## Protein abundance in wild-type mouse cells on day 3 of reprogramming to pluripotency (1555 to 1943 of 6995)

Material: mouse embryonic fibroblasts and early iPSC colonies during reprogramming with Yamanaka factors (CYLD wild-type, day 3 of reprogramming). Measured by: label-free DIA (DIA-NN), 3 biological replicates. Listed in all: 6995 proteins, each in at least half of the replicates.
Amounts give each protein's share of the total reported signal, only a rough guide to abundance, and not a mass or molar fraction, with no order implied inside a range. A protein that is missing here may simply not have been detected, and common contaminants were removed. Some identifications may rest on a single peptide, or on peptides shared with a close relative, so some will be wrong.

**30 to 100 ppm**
Abhd11; Acadm; Acbd3; Acin1; Aco1; Acp1; Acta1; Actl6a; Adissp; Adnp; Ado; Adprh; Adprs; Afdn; Ahctf1; Ak4; Akap10; Akap8l; Aldh9a1; Ankrd17; Anln; Anp32b; Ap1m1; Ap3b1; Ap3d1; Apip; Aprt; Arih1.
Arl6ip1; Arpc1a; Arpp19; Asl; Atad1; Atp2b1/Atp2b4; Atp5mg; Atp6v1g1; Baiap2; Baz2a; Bcat1; Bcat2; Bin1; Blvra; Bop1; Bri3bp; Btf3l4; Bud31; Carm1; Caskin2; Cbl; Cbr1; Ccdc86; Ccdc9; Cct6b; Cdc73; Cdh1; Cdk16/Cdk18/Cdk17.
Cep192; Cfl2; Chmp2b; Chuk; Cks2; Clint1; Clptm1; Cnot1; Col12a1; Col1a2; Cops2; Cops3; Cops4; Cops6; Cpt1a; Csnk2b; Ctbp1; Ctnnb1; Ctsa; Cul2; Cux1; Cyb5r1; Cyfip1; Cyp51a1; Dclk1; Dctn1; Dcun1d1; Ddx27.
Ddx50/Ddx21; Degs1; Derl1; Dhfr; Dhodh; Dhrs7; Dhx30; Dhx36; Dhx37; Dnajb1; Dnajc3; Dnm1l; Dnmt3a; Dnph1; Dpm1; Dynlt1; Ece1; Echs1; Edc3; Edc4; Eif2s3y; Ell; Eloa; Emc8; Eno3; Epb41l3; Erlin2; Esyt2.
Ethe1; Exosc2; Exosc5; Faf1; Faf2; Fam210a; Farp1; Fech; Fhl1; Fndc3b; Foxk1; Fstl1; Fv4; Gar1; Gatd1; Gcn1; Gmppb; Gmpr2; Gna11; Gnl2; Gns; Golga4; Gprc5a; Gpt2; Grsf1; Gss; Gtf2i; Hadh.
Hcfc1; Heatr3; Hexa; Hpdl; Iars2; Igsf3; Ik; Ilkap; Imp4; Impact; Iqgap2/Iqgap1; Itga6; Itgb4; Ivd; Iws1; Kdsr; Kgd4; Kif11; Kif13b; Kif1b; Kif5c/Kif5b; Klhdc4; Kpna1; Krr1; Lage3; Lamb1; Lamtor3; Larp4b.
Leo1; Letm1; Lgals3; Lgals7; Lig1; Lims1; Lmf2; Lrpap1; Lsm14a; Lsm6; Macroh2a2/Macroh2a1; Maea; Magt1; Manf; Map2k2; Map2k4; Map7d1; Mcmbp; Mdn1; Metap2; Mgp; Micu1; Mmgt1; Mob1b/Mob1a; Morf4l1; Mphosph10; Mrc2; Mrpl13.
Mrpl24; Mrpl40; Mrpl48; Mrps22; Mrps23; Mrps27; Mrps6; Mrps9; Msh6; Mtpap; Myg1; Myo5a; Naa10; Naa25; Nampt; Nap1l1/Nap1l4; Nav1; Ncbp2; Ncbp3; Ncoa5; Ndc1; Ndufb10; Ndufb5; Ndufb9; Ndufv2; Nemf; Nherf1; Nln.
Nnt; Noc4l; Nop9; Nosip; Nsdhl; Nubp2; Nufip2; Nup133; Nup153; Nup160; Nup188; Nup210; Nup37; Nup88; Nxf1; Ociad1; Osgep; Pdcl3; Pepd; Pfn2; Pgam5; Pgrmc1; Pigs; Plaur; Plod3; Pmm1/Pmm2; Pmpca; Pmpcb.
Pmvk; Pnisr; Pnpo; Poldip2; Poln; Polr2a; Polr2f; Pom121; Ppm1b/Ppm1a; Ppp1r10; Ppp1r14b; Ppp4c; Ppp4r2; Prkaa1; Prkaca; Prkar2a; Prkdc; Prpf4; Prrc2a; Psme2; Pspc1; Ptcd3; Ptgr1; Ptpn11; Ptrh2; Pum2/Pum1; Purb/Pura; Rab4a.
Rad50; Rala; Ralgapb; Rap1gds1; Rbm19; Rbm22; Rfc1; Ripk1; Rnpep; Rpap2; Rpf1; Rpp25l; Rraga; Rragb/Rraga; Rras2; Rrp15; Rrs1; Samhd1; Sap18; Sar1a; Sart1; Sart3; Scfd1; Scyl1; Sdad1; Sdf2l1; Sec11a; Sec13.
Sec22b; Sec23b; Sec63; Serf2; Sf3b6; Sh3pxd2b; Siglec12; Sirt2; Skic3; Skt; Slc7a1; Sltm; Smarca4; Smarcc1; Smc2; Smndc1; Snrnp40; Snrpe; Snrpg; Snx3; Son; Sorbs3; Spag9; Sparc; Srp72; Srsf10; Ssr2; Stat5a/Stat5b.
Strn; Stt3a; Stub1; Suclg2; Sumf2; Taf15; Taok1; Taok3; Tax1bp3; Tes; Tfam; Timm17a; Timm23; Tjp1; Tmco1; Tmed4/Tmed9; Tmem33; Tmod3; Tmsb4x; Tnpo2; Tnpo3; Tomm22; Tor1aip1; Trip13; Trmt10c; Tsc22d2; Tspan6; Tst.
Ttll12; Twf1; Ube2h; Ube2i; Ube2v1/Ube2v2; Ube2z; Ubfd1; Uchl3; Ufc1; Usp4; Utp6; Vcpip1; Vkorc1; Vps13a; Vps26b; Vrk1; Vwa1; Wdr18; Wdr46; Wnk1; Xpnpep1; Ythdf1/Ythdf3; Zc3h11a; Zmpste24; Zpr1.